**Bordetella pertussis BP3445 NUDIX hydrolase**

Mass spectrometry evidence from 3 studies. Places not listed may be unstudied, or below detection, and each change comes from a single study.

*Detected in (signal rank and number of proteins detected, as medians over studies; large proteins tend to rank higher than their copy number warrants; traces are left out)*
- cultured cells — #440 of 1900 (2 studies, 380 to 490)

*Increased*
- iron-depleted vs iron-replete medium, wild type [Bordetella pertussis Tohama I cultured in Steiner-Scholte medium]: quantified only in WT iron-depleted (n=4)

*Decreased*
- hfq deletion vs wild type, both in iron-depleted medium [Bordetella pertussis Tohama I cultured in Steiner-Scholte medium]: quantified only in WT iron-depleted (n=4)